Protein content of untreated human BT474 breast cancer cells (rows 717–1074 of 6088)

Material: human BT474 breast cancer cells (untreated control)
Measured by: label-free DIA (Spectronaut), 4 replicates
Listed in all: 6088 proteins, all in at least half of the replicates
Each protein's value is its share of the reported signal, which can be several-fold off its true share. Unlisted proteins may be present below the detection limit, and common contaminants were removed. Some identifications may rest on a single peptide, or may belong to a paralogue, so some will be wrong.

ATP-dependent RNA helicase DDX19A (DDX19A) [Q9NUU7]: 0.025%; Glia maturation factor beta (GMFB) [P60983]: 0.025%; Large ribosomal subunit protein eL34 (RPL34) [P49207]: 0.025%; Signal recognition particle 9 kDa protein (SRP9) [P49458]: 0.025%; AP-2 complex subunit mu (AP2M1) [Q96CW1]: 0.025%; Breast carcinoma-amplified sequence 1 (BCAS1) [O75363]: 0.025%; Testin (TES) [Q9UGI8]: 0.025%; Tubulin--tyrosine ligase-like protein 12 (TTLL12) [Q14166]: 0.025%; Cytochrome c oxidase subunit 6B1 (COX6B1) [P14854]: 0.025%; Probable ATP-dependent RNA helicase DDX17 (DDX17) [Q92841]: 0.025%; Heterogeneous nuclear ribonucleoprotein L (HNRNPL) [P14866]: 0.025%; V-type proton ATPase subunit B, kidney isoform (ATP6V1B1) [P15313]: 0.025%; Serine/threonine-protein phosphatase 2A 56 kDa regulatory subunit gamma isoform (PPP2R5C) [Q13362]: 0.025%; Protein phosphatase 1 regulatory subunit 14B (PPP1R14B) [Q96C90]: 0.024%; Class A basic helix-loop-helix protein 15 (BHLHA15) [Q7RTS1]: 0.024%; Methionine--tRNA ligase, cytoplasmic (MARS1) [P56192]: 0.024%; Sorbitol dehydrogenase (SORD) [Q00796]: 0.024%; Glutathione peroxidase 1 (GPX1) [P07203]: 0.024%; Eukaryotic translation initiation factor 3 subunit F (EIF3F) [O00303]: 0.024%; Adapter SH3BGRL (SH3BGRL) [O75368]: 0.024%; Protein S100-A16 (S100A16) [Q96FQ6]: 0.024%; CTP synthase 2 (CTPS2) [Q9NRF8]: 0.024%; Puromycin-sensitive aminopeptidase (NPEPPS) [P55786]: 0.024%; Acetyl-CoA acetyltransferase, cytosolic (ACAT2) [Q9BWD1]: 0.024%; RNA-binding protein with serine-rich domain 1 (RNPS1) [Q15287]: 0.024%; Oxysterol-binding protein 1 (OSBP) [P22059]: 0.024%; Triokinase/FMN cyclase (TKFC) [Q3LXA3]: 0.024%; 26S proteasome non-ATPase regulatory subunit 12 (PSMD12) [O00232]: 0.024%; Probable ATP-dependent RNA helicase DDX46 (DDX46) [Q7L014]: 0.024%.
U5 small nuclear ribonucleoprotein 200 kDa helicase (SNRNP200) [O75643]: 0.024%; Phosphoserine phosphatase (PSPH) [P78330]: 0.024%; Sterol carrier protein 2 (SCP2) [P22307]: 0.024%; Spectrin alpha chain, non-erythrocytic 1 (SPTAN1) [Q13813]: 0.024%; Omega-amidase NIT2 (NIT2) [Q9NQR4]: 0.024%; Enhancer of mRNA-decapping protein 3 (EDC3) [Q96F86]: 0.024%; Ubiquitin-conjugating enzyme E2 L3 (UBE2L3) [P68036]: 0.024%; Tropomyosin alpha-1 chain (TPM1) [P09493]: 0.024%; Coatomer subunit gamma-2 (COPG2) [Q9UBF2]: 0.024%; 26S proteasome non-ATPase regulatory subunit 8 (PSMD8) [P48556]: 0.024%; AP-1 complex subunit beta-1 (AP1B1) [Q10567]: 0.024%; Leucine-rich repeat-containing protein 47 (LRRC47) [Q8N1G4]: 0.024%; WD repeat-containing protein 43 (WDR43) [Q15061]: 0.024%; RNA-binding motif protein, X chromosome (RBMX) [P38159]: 0.024%; NACHT, LRR and PYD domains-containing protein 2 (NLRP2) [Q9NX02]: 0.024%; Succinate--CoA ligase [ADP/GDP-forming] subunit alpha, mitochondrial (SUCLG1) [P53597]: 0.024%; Peroxisomal multifunctional enzyme type 2 (HSD17B4) [P51659]: 0.024%; Protein S100-A13 (S100A13) [Q99584]: 0.024%; F-actin-capping protein subunit alpha-2 (CAPZA2) [P47755]: 0.024%; Lysosome-associated membrane glycoprotein 2 (LAMP2) [P13473]: 0.024%; Aspartate--tRNA ligase, mitochondrial (DARS2) [Q6PI48]: 0.024%; Splicing factor 3A subunit 1 (SF3A1) [Q15459]: 0.023%; Aspartyl aminopeptidase (DNPEP) [Q9ULA0]: 0.023%; Pyrroline-5-carboxylate reductase 2 (PYCR2) [Q96C36]: 0.023%; BUB3-interacting and GLEBS motif-containing protein ZNF207 (ZNF207) [O43670]: 0.023%; Prefoldin subunit 2 (PFDN2) [Q9UHV9]: 0.023%; Microtubule-associated protein RP/EB family member 1 (MAPRE1) [Q15691]: 0.023%; Protein transport protein Sec31A (SEC31A) [O94979]: 0.023%; Ras-related protein Rab-2A (RAB2A) [P61019]: 0.023%.
Protein transport protein Sec16A (SEC16A) [O15027]: 0.023%; Paraspeckle component 1 (PSPC1) [Q8WXF1]: 0.023%; Kinesin-like protein KIF22 (KIF22) [Q14807]: 0.023%; Vacuolar protein sorting-associated protein 26A (VPS26A) [O75436]: 0.023%; Cleavage and polyadenylation specificity factor subunit 6 (CPSF6) [Q16630]: 0.023%; Protein transport protein Sec23A (SEC23A) [Q15436]: 0.023%; Tyrosine-protein phosphatase non-receptor type 1 (PTPN1) [P18031]: 0.023%; U2 small nuclear ribonucleoprotein A' (SNRPA1) [P09661]: 0.023%; Histone deacetylase 2 (HDAC2) [Q92769]: 0.023%; Actin, alpha skeletal muscle (ACTA1) [P68133]: 0.023%; Selenide, water dikinase 1 (SEPHS1) [P49903]: 0.023%; RNA-binding protein 4B (RBM4B) [Q9BQ04]: 0.022%; Double-stranded RNA-specific adenosine deaminase (ADAR) [P55265]: 0.022%; 26S proteasome regulatory subunit 4 (PSMC1) [P62191]: 0.022%; Clustered mitochondria protein homolog (CLUH) [O75153]: 0.022%; Inosine triphosphate pyrophosphatase (ITPA) [Q9BY32]: 0.022%; Importin subunit alpha-3 (KPNA4) [O00629]: 0.022%; Small ribosomal subunit protein uS19 (RPS15) [P62841]: 0.022%; Ras-related protein Rab-18 (RAB18) [Q9NP72]: 0.022%; cAMP-dependent protein kinase type I-alpha regulatory subunit (PRKAR1A) [P10644]: 0.022%; ADP-sugar pyrophosphatase (NUDT5) [Q9UKK9]: 0.022%; Ribosomal protein eS27-like (RPS27L) [Q71UM5]: 0.022%; Methylcrotonoyl-CoA carboxylase beta chain, mitochondrial (MCCC2) [Q9HCC0]: 0.022%; CCHC-type zinc finger nucleic acid binding protein (CNBP) [P62633]: 0.022%; Protein-L-isoaspartate(D-aspartate) O-methyltransferase (PCMT1) [P22061]: 0.022%; Histone-binding protein RBBP7 (RBBP7) [Q16576]: 0.022%; LIM domain and actin-binding protein 1 (LIMA1) [Q9UHB6]: 0.022%; Calcium/calmodulin-dependent protein kinase type II subunit beta (CAMK2B) [Q13554]: 0.022%; DNA replication licensing factor MCM2 (MCM2) [P49736]: 0.022%.
ATP-dependent DNA helicase Q1 (RECQL) [P46063]: 0.022%; Eukaryotic translation initiation factor 3 subunit H (EIF3H) [O15372]: 0.022%; 2,4-dienoyl-CoA reductase [(3E)-enoyl-CoA-producing], mitochondrial (DECR1) [Q16698]: 0.022%; NHP2-like protein 1 (SNU13) [P55769]: 0.022%; Large ribosomal subunit protein eL21 (RPL21) [P46778]: 0.022%; DNA (cytosine-5)-methyltransferase 1 (DNMT1) [P26358]: 0.022%; Acetyl-CoA acetyltransferase, mitochondrial (ACAT1) [P24752]: 0.022%; U6 snRNA-associated Sm-like protein LSm4 (LSM4) [Q9Y4Z0]: 0.022%; Diablo IAP-binding mitochondrial protein (DIABLO) [Q9NR28]: 0.022%; ADP-ribosylation factor-like protein 2 (ARL2) [P36404]: 0.022%; Twinfilin-1 (TWF1) [Q12792]: 0.022%; Eukaryotic initiation factor 4A-III (EIF4A3) [P38919]: 0.022%; Nucleosome assembly protein 1-like 4 (NAP1L4) [Q99733]: 0.022%; Transferrin receptor protein 1 (TFRC) [P02786]: 0.022%; Isopentenyl-diphosphate Delta-isomerase 1 (IDI1) [Q13907]: 0.022%; Splicing factor 3B subunit 1 (SF3B1) [O75533]: 0.021%; Cell cycle and apoptosis regulator protein 2 (CCAR2) [Q8N163]: 0.021%; Secernin-1 (SCRN1) [Q12765]: 0.021%; Small ribosomal subunit protein mS22 (MRPS22) [P82650]: 0.021%; Phosphatidylinositol 5-phosphate 4-kinase type-2 beta (PIP4K2B) [P78356]: 0.021%; 28 kDa heat- and acid-stable phosphoprotein (PDAP1) [Q13442]: 0.021%; Insulin-like growth factor-binding protein 5 (IGFBP5) [P24593]: 0.021%; Cold-inducible RNA-binding protein (CIRBP) [Q14011]: 0.021%; Acyl-protein thioesterase 2 (LYPLA2) [O95372]: 0.021%; Cell division control protein 42 homolog (CDC42) [P60953]: 0.021%; Elongin-B (ELOB) [Q15370]: 0.021%; Ninein (NIN) [Q8N4C6]: 0.021%; Histone H1.10 (H1-10) [Q92522]: 0.021%; 26S proteasome non-ATPase regulatory subunit 13 (PSMD13) [Q9UNM6]: 0.021%.
Phenylalanine--tRNA ligase alpha subunit (FARSA) [Q9Y285]: 0.021%; 26S proteasome non-ATPase regulatory subunit 14 (PSMD14) [O00487]: 0.021%; Annexin A1 (ANXA1) [P04083]: 0.021%; Translin (TSN) [Q15631]: 0.021%; NudC domain-containing protein 1 (NUDCD1) [Q96RS6]: 0.021%; Beta-actin-like protein 2 (ACTBL2) [Q562R1]: 0.021%; Peptidyl-prolyl cis-trans isomerase FKBP2 (FKBP2) [P26885]: 0.021%; L-lactate dehydrogenase B chain (LDHB) [P07195]: 0.021%; Valine--tRNA ligase (VARS1) [P26640]: 0.021%; Protein phosphatase 3 catalytic subunit alpha (PPP3CA) [Q08209]: 0.021%; Peptidyl-prolyl cis-trans isomerase-like 1 (PPIL1) [Q9Y3C6]: 0.021%; Heme-binding protein 1 (HEBP1) [Q9NRV9]: 0.021%; Ethanolamine-phosphate cytidylyltransferase (PCYT2) [Q99447]: 0.021%; Pre-mRNA-processing-splicing factor 8 (PRPF8) [Q6P2Q9]: 0.021%; Eukaryotic translation initiation factor 3 subunit M (EIF3M) [Q7L2H7]: 0.021%; Large ribosomal subunit protein uL6 (RPL9) [P32969]: 0.021%; PDZ and LIM domain protein 1 (PDLIM1) [O00151]: 0.021%; 182 kDa tankyrase-1-binding protein (TNKS1BP1) [Q9C0C2]: 0.021%; Large ribosomal subunit protein uL16 (RPL10) [P27635]: 0.021%; Ubiquitin carboxyl-terminal hydrolase 7 (USP7) [Q93009]: 0.021%; N-acetyltaurine hydrolase (PTER) [Q96BW5]: 0.021%; Transcription factor p65 (RELA) [Q04206]: 0.021%; Ribosome maturation protein SBDS (SBDS) [Q9Y3A5]: 0.021%; Transportin-1 (TNPO1) [Q92973]: 0.021%; Cleavage stimulation factor subunit 1 (CSTF1) [Q05048]: 0.02%; 26S proteasome non-ATPase regulatory subunit 2 (PSMD2) [Q13200]: 0.02%; Alpha-actinin-2 (ACTN2) [P35609]: 0.02%; UV excision repair protein RAD23 homolog A (RAD23A) [P54725]: 0.02%; Signal recognition particle 14 kDa protein (SRP14) [P37108]: 0.02%.
Small nuclear ribonucleoprotein F (SNRPF) [P62306]: 0.02%; Tubulin alpha-8 chain (TUBA8) [Q9NY65]: 0.02%; Regulator of nonsense transcripts 1 (UPF1) [Q92900]: 0.02%; Enhancer of rudimentary homolog (ERH) [P84090]: 0.02%; Very long-chain specific acyl-CoA dehydrogenase, mitochondrial (ACADVL) [P49748]: 0.02%; RNA-binding protein 12 (RBM12) [Q9NTZ6]: 0.02%; Serpin H1 (SERPINH1) [P50454]: 0.02%; Protein phosphatase 1G (PPM1G) [O15355]: 0.02%; Cullin-4B (CUL4B) [Q13620]: 0.02%; Nucleolar protein 3 (NOL3) [O60936]: 0.02%; Large proline-rich protein BAG6 (BAG6) [P46379]: 0.02%; Eukaryotic translation initiation factor 4E (EIF4E) [P06730]: 0.02%; Apoptosis inhibitor 5 (API5) [Q9BZZ5]: 0.02%; ATP-binding cassette sub-family F member 1 (ABCF1) [Q8NE71]: 0.02%; Small ribosomal subunit protein eS17 (RPS17) [P08708]: 0.02%; Transforming protein RhoA (RHOA) [P61586]: 0.02%; Grancalcin (GCA) [P28676]: 0.02%; Serine-threonine kinase receptor-associated protein (STRAP) [Q9Y3F4]: 0.02%; Heterochromatin protein 1-binding protein 3 (HP1BP3) [Q5SSJ5]: 0.02%; Isovaleryl-CoA dehydrogenase, mitochondrial (IVD) [P26440]: 0.02%; Catalase (CAT) [P04040]: 0.02%; Serine/arginine repetitive matrix protein 2 (SRRM2) [Q9UQ35]: 0.02%; COP9 signalosome complex subunit 4 (COPS4) [Q9BT78]: 0.02%; V-type proton ATPase catalytic subunit A (ATP6V1A) [P38606]: 0.02%; Small ribosomal subunit protein eS27 (RPS27) [P42677]: 0.02%; Heterogeneous nuclear ribonucleoprotein U-like protein 1 (HNRNPUL1) [Q9BUJ2]: 0.02%; Eukaryotic translation initiation factor 3 subunit D (EIF3D) [O15371]: 0.019%; Protein flightless-1 homolog (FLII) [Q13045]: 0.019%; Protein TFG (TFG) [Q92734]: 0.019%.
Phosphoacetylglucosamine mutase (PGM3) [O95394]: 0.019%; Succinate--CoA ligase [GDP-forming] subunit beta, mitochondrial (SUCLG2) [Q96I99]: 0.019%; S-adenosylhomocysteine hydrolase-like protein 1 (AHCYL1) [O43865]: 0.019%; 26S proteasome non-ATPase regulatory subunit 7 (PSMD7) [P51665]: 0.019%; Ribonucleoside-diphosphate reductase subunit M2 (RRM2) [P31350]: 0.019%; Leucine--tRNA ligase, cytoplasmic (LARS1) [Q9P2J5]: 0.019%; SUMO-activating enzyme subunit 2 (UBA2) [Q9UBT2]: 0.019%; DNA replication licensing factor MCM4 (MCM4) [P33991]: 0.019%; Histone H1.3 (H1-3) [P16402]: 0.019%; Transcription elongation factor A protein 1 (TCEA1) [P23193]: 0.019%; Large ribosomal subunit protein eL42 (RPL36A) [P83881]: 0.019%; 28S rRNA (cytosine(4447)-C(5))-methyltransferase (NOP2) [P46087]: 0.019%; Reticulon-3 (RTN3) [O95197]: 0.019%; Protein canopy homolog 2 (CNPY2) [Q9Y2B0]: 0.019%; COP9 signalosome complex subunit 1 (GPS1) [Q13098]: 0.019%; Costars family protein ABRACL (ABRACL) [Q9P1F3]: 0.019%; Succinate dehydrogenase [ubiquinone] flavoprotein subunit, mitochondrial (SDHA) [P31040]: 0.019%; Protein FAM98B (FAM98B) [Q52LJ0]: 0.019%; Heterogeneous nuclear ribonucleoprotein A0 (HNRNPA0) [Q13151]: 0.019%; Alpha-centractin (ACTR1A) [P61163]: 0.019%; U6 snRNA-associated Sm-like protein LSm8 (LSM8) [O95777]: 0.019%; Glucosamine 6-phosphate N-acetyltransferase (GNPNAT1) [Q96EK6]: 0.019%; Leukotriene A-4 hydrolase (LTA4H) [P09960]: 0.019%; Exportin-7 (XPO7) [Q9UIA9]: 0.019%; Tubulin-specific chaperone D (TBCD) [Q9BTW9]: 0.019%; Importin subunit alpha-7 (KPNA6) [O60684]: 0.019%; THO complex subunit 4 (ALYREF) [Q86V81]: 0.019%; Mitochondrial-processing peptidase subunit beta (PMPCB) [O75439]: 0.019%; Protein phosphatase 1 regulatory subunit 7 (PPP1R7) [Q15435]: 0.019%.
Serine/arginine-rich splicing factor 7 (SRSF7) [Q16629]: 0.019%; Palmitoyl-protein thioesterase 1 (PPT1) [P50897]: 0.019%; Phenylalanine--tRNA ligase beta subunit (FARSB) [Q9NSD9]: 0.019%; Actin-related protein 2/3 complex subunit 5 (ARPC5) [O15511]: 0.019%; Phosphatidylinositol 4-kinase alpha (PI4KA) [P42356]: 0.019%; Protein arginine methyltransferase NDUFAF7, mitochondrial (NDUFAF7) [Q7L592]: 0.019%; Cysteine and glycine-rich protein 1 (CSRP1) [P21291]: 0.019%; Serine/threonine-protein kinase PAK 2 (PAK2) [Q13177]: 0.019%; Casein kinase II subunit beta (CSNK2B) [P67870]: 0.019%; UTP--glucose-1-phosphate uridylyltransferase (UGP2) [Q16851]: 0.018%; Insulin-degrading enzyme (IDE) [P14735]: 0.018%; Programmed cell death protein 5 (PDCD5) [O14737]: 0.018%; Ras-related protein Rab-3D (RAB3D) [O95716]: 0.018%; Chromodomain-helicase-DNA-binding protein 4 (CHD4) [Q14839]: 0.018%; Pyridoxal-dependent decarboxylase domain-containing protein 1 (PDXDC1) [Q6P996]: 0.018%; Programmed cell death 6-interacting protein (PDCD6IP) [Q8WUM4]: 0.018%; Glutamine--fructose-6-phosphate aminotransferase [isomerizing] 1 (GFPT1) [Q06210]: 0.018%; Immunity-related GTPase family Q protein (IRGQ) [Q8WZA9]: 0.018%; Prolyl endopeptidase (PREP) [P48147]: 0.018%; Calumenin (CALU) [O43852]: 0.018%; Aminoacyl tRNA synthase complex-interacting multifunctional protein 2 (AIMP2) [Q13155]: 0.018%; U1 small nuclear ribonucleoprotein 70 kDa (SNRNP70) [P08621]: 0.018%; NPC intracellular cholesterol transporter 2 (NPC2) [P61916]: 0.018%; Uridine 5'-monophosphate synthase (UMPS) [P11172]: 0.018%; BolA-like protein 2 (BOLA2) [Q9H3K6]: 0.018%; Mitogen-activated protein kinase 3 (MAPK3) [P27361]: 0.018%; E3 ubiquitin-protein ligase HECTD1 (HECTD1) [Q9ULT8]: 0.018%; Inactive C-alpha-formylglycine-generating enzyme 2 (SUMF2) [Q8NBJ7]: 0.018%; Protein phosphatase Slingshot homolog 3 (SSH3) [Q8TE77]: 0.018%.
Kinesin-like protein KIF1A (KIF1A) [Q12756]: 0.018%; SUMO-activating enzyme subunit 1 (SAE1) [Q9UBE0]: 0.018%; Eukaryotic translation initiation factor 5B (EIF5B) [O60841]: 0.018%; V-type proton ATPase subunit B, brain isoform (ATP6V1B2) [P21281]: 0.018%; Janus kinase and microtubule-interacting protein 2 (JAKMIP2) [Q96AA8]: 0.018%; WD repeat and HMG-box DNA-binding protein 1 (WDHD1) [O75717]: 0.018%; EH domain-containing protein 3 (EHD3) [Q9NZN3]: 0.018%; Vacuolar protein sorting-associated protein 18 homolog (VPS18) [Q9P253]: 0.018%; Eukaryotic translation initiation factor 3 subunit K (EIF3K) [Q9UBQ5]: 0.018%; Tubulin alpha-1C chain (TUBA1C) [Q9BQE3]: 0.018%; Carbonyl reductase [NADPH] 3 (CBR3) [O75828]: 0.018%; Beta-hexosaminidase subunit alpha (HEXA) [P06865]: 0.018%; UDP-glucose 4-epimerase (GALE) [Q14376]: 0.018%; Cadherin-1 (CDH1) [P12830]: 0.018%; THUMP domain-containing protein 1 (THUMPD1) [Q9NXG2]: 0.018%; Lon protease homolog, mitochondrial (LONP1) [P36776]: 0.018%; Elongin-C (ELOC) [Q15369]: 0.018%; DNA replication licensing factor MCM6 (MCM6) [Q14566]: 0.018%; Histidine--tRNA ligase, mitochondrial (HARS2) [P49590]: 0.018%; Replication protein A 70 kDa DNA-binding subunit (RPA1) [P27694]: 0.018%; Ral GTPase-activating protein subunit alpha-2 (RALGAPA2) [Q2PPJ7]: 0.018%; Spliceosome associated factor 3, U4/U6 recycling protein (SART3) [Q15020]: 0.018%; N-acetyl-D-glucosamine kinase (NAGK) [Q9UJ70]: 0.018%; Protein Niban 2 (NIBAN2) [Q96TA1]: 0.018%; Dynactin subunit 2 (DCTN2) [Q13561]: 0.017%; Calnexin (CANX) [P27824]: 0.017%; Myristoylated alanine-rich C-kinase substrate (MARCKS) [P29966]: 0.017%; COP9 signalosome complex subunit 3 (COPS3) [Q9UNS2]: 0.017%; N(4)-(beta-N-acetylglucosaminyl)-L-asparaginase (AGA) [P20933]: 0.017%.
Aldehyde dehydrogenase X, mitochondrial (ALDH1B1) [P30837]: 0.017%; Serine/threonine-protein kinase PAK 1 (PAK1) [Q13153]: 0.017%; ADP-ribosylation factor GTPase-activating protein 3 (ARFGAP3) [Q9NP61]: 0.017%; RNA-binding protein 39 (RBM39) [Q14498]: 0.017%; Signal-induced proliferation-associated protein 1 (SIPA1) [Q96FS4]: 0.017%; Mitochondrial-processing peptidase subunit alpha (PMPCA) [Q10713]: 0.017%; Vesicle-fusing ATPase (NSF) [P46459]: 0.017%; THO complex subunit 3 (THOC3) [Q96J01]: 0.017%; Cytoplasmic dynein 1 intermediate chain 2 (DYNC1I2) [Q13409]: 0.017%; Tumor protein D52 (TPD52) [P55327]: 0.017%; Metastasis-associated protein MTA2 (MTA2) [O94776]: 0.017%; GDP-mannose 4,6 dehydratase (GMDS) [O60547]: 0.017%; Drebrin-like protein (DBNL) [Q9UJU6]: 0.017%; Coatomer subunit epsilon (COPE) [O14579]: 0.017%; Spectrin beta chain, non-erythrocytic 2 (SPTBN2) [O15020]: 0.017%; Uncharacterized protein KIAA0930 (KIAA0930) [Q6ICG6]: 0.017%; Cleavage and polyadenylation specificity factor subunit 2 (CPSF2) [Q9P2I0]: 0.017%; Phosphomannomutase 2 (PMM2) [O15305]: 0.017%; Eukaryotic translation initiation factor 3 subunit E (EIF3E) [P60228]: 0.017%; Enhancer of mRNA-decapping protein 4 (EDC4) [Q6P2E9]: 0.017%; GRIP and coiled-coil domain-containing protein 2 (GCC2) [Q8IWJ2]: 0.017%; 26S proteasome non-ATPase regulatory subunit 1 (PSMD1) [Q99460]: 0.017%; Alpha-soluble NSF attachment protein (NAPA) [P54920]: 0.017%; RNA-binding protein RO60 (RO60) [P10155]: 0.017%; V-type proton ATPase subunit G 1 (ATP6V1G1) [O75348]: 0.017%; DAZ-associated protein 1 (DAZAP1) [Q96EP5]: 0.017%; Small glutamine-rich tetratricopeptide repeat-containing protein alpha (SGTA) [O43765]: 0.017%; NAD(P)H-hydrate epimerase (NAXE) [Q8NCW5]: 0.017%; Inosine-5'-monophosphate dehydrogenase 1 (IMPDH1) [P20839]: 0.017%.
Glycerol-3-phosphate phosphatase (PGP) [A6NDG6]: 0.017%; Endothelial differentiation-related factor 1 (EDF1) [O60869]: 0.017%; Proteasomal ubiquitin receptor ADRM1 (ADRM1) [Q16186]: 0.017%; Heterogeneous nuclear ribonucleoprotein D-like (HNRNPDL) [O14979]: 0.017%; Transcription elongation regulator 1 (TCERG1) [O14776]: 0.017%; Prostaglandin E synthase 2 (PTGES2) [Q9H7Z7]: 0.017%; Ran GTPase-activating protein 1 (RANGAP1) [P46060]: 0.017%; 3-hydroxyisobutyryl-CoA hydrolase, mitochondrial (HIBCH) [Q6NVY1]: 0.017%; Acetyl-coenzyme A synthetase 2-like, mitochondrial (ACSS1) [Q9NUB1]: 0.017%; E3 ubiquitin/ISG15 ligase TRIM25 (TRIM25) [Q14258]: 0.017%; Regulator of chromosome condensation (RCC1) [P18754]: 0.017%; E3 ubiquitin-protein ligase Itchy homolog (ITCH) [Q96J02]: 0.017%; Thioredoxin reductase 1, cytoplasmic (TXNRD1) [Q16881]: 0.017%; Glutamine amidotransferase-like class 1 domain-containing protein 3, mitochondrial (GATD3) [P0DPI2]: 0.017%; AH receptor-interacting protein (AIP) [O00170]: 0.017%; Nuclear ubiquitous casein and cyclin-dependent kinase substrate 1 (NUCKS1) [Q9H1E3]: 0.017%; Beta-centractin (ACTR1B) [P42025]: 0.017%; Proteasome activator complex subunit 3 (PSME3) [P61289]: 0.017%; AP-2 complex subunit sigma (AP2S1) [P53680]: 0.017%; Vacuolar protein sorting-associated protein VTA1 homolog (VTA1) [Q9NP79]: 0.017%; Casein kinase II subunit alpha (CSNK2A1) [P68400]: 0.017%; Cleavage stimulation factor subunit 2 (CSTF2) [P33240]: 0.017%; Ubiquitin carboxyl-terminal hydrolase 9X (USP9X) [Q93008]: 0.016%; Phospholipid hydroperoxide glutathione peroxidase GPX4 (GPX4) [P36969]: 0.016%; Talin-1 (TLN1) [Q9Y490]: 0.016%; Chromodomain-helicase-DNA-binding protein 3 (CHD3) [Q12873]: 0.016%; Histone acetyltransferase type B catalytic subunit (HAT1) [O14929]: 0.016%; Endoribonuclease LACTB2 (LACTB2) [Q53H82]: 0.016%; Rab GDP dissociation inhibitor alpha (GDI1) [P31150]: 0.016%.
Aminoacylase-1 (ACY1) [Q03154]: 0.016%; SRC kinase signaling inhibitor 1 (SRCIN1) [Q9C0H9]: 0.016%; NF-kappa-B inhibitor epsilon (NFKBIE) [O00221]: 0.016%; 5'-3' exoribonuclease 2 (XRN2) [Q9H0D6]: 0.016%; Neurabin-2 (PPP1R9B) [Q96SB3]: 0.016%; Ubiquitin recognition factor in ER-associated degradation protein 1 (UFD1) [Q92890]: 0.016%; Enoyl-CoA delta isomerase 1, mitochondrial (ECI1) [P42126]: 0.016%; Regulator of microtubule dynamics protein 1 (RMDN1) [Q96DB5]: 0.016%; Mitogen-activated protein kinase 15 (MAPK15) [Q8TD08]: 0.016%; Titin (TTN) [Q8WZ42]: 0.016%; AP-1 complex subunit sigma-1A (AP1S1) [P61966]: 0.016%; Splicing factor 3A subunit 2 (SF3A2) [Q15428]: 0.016%; AP-3 complex subunit beta-1 (AP3B1) [O00203]: 0.016%; Epithelial splicing regulatory protein 1 (ESRP1) [Q6NXG1]: 0.016%; Methylosome protein WDR77 (WDR77) [Q9BQA1]: 0.016%; Ubiquitin-conjugating enzyme E2 D2 (UBE2D2) [P62837]: 0.016%; RNA-binding protein FXR1 (FXR1) [P51114]: 0.016%; Tubulin-folding cofactor B (TBCB) [Q99426]: 0.016%; Serine--tRNA ligase, cytoplasmic (SARS1) [P49591]: 0.016%; FACT complex subunit SSRP1 (SSRP1) [Q08945]: 0.016%; Synergin gamma (SYNRG) [Q9UMZ2]: 0.016%; Sorting nexin-3 (SNX3) [O60493]: 0.016%; Ribosomal protein S6 kinase beta-1 (RPS6KB1) [P23443]: 0.016%; Protein transport protein Sec23B (SEC23B) [Q15437]: 0.016%; COP9 signalosome complex subunit 2 (COPS2) [P61201]: 0.016%; Rab-like protein 6 (RABL6) [Q3YEC7]: 0.016%; TATA-binding protein-associated factor 172 (BTAF1) [O14981]: 0.016%; EF-hand domain-containing protein D2 (EFHD2) [Q96C19]: 0.016%; Zyxin (ZYX) [Q15942]: 0.016%.
Cytoplasmic FMR1-interacting protein 1 (CYFIP1) [Q7L576]: 0.016%; Prefoldin subunit 3 (VBP1) [P61758]: 0.016%; Transcriptional repressor p66-beta (GATAD2B) [Q8WXI9]: 0.016%; Putative RNA-binding protein Luc7-like 2 (LUC7L2) [Q9Y383]: 0.016%; LanC-like protein 2 (LANCL2) [Q9NS86]: 0.016%; Dihydropteridine reductase (QDPR) [P09417]: 0.016%; Aflatoxin B1 aldehyde reductase member 2 (AKR7A2) [O43488]: 0.016%; Mediator of RNA polymerase II transcription subunit 1 (MED1) [Q15648]: 0.016%; Prefoldin subunit 1 (PFDN1) [O60925]: 0.016%; Transcription and mRNA export factor ENY2 (ENY2) [Q9NPA8]: 0.016%.